**40S ribosomal protein S8 (LOC100527325) in Glycine max**

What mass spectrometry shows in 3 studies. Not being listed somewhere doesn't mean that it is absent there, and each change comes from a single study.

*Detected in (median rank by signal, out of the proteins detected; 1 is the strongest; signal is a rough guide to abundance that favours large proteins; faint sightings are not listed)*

- leaf	rank 1400 of 7200 (1 study)
- tempeh (microbial community with Glycine max)	rank 560 of 1100 (1 study)
- alternative protein food	rank 1200 of 4300 (1 study)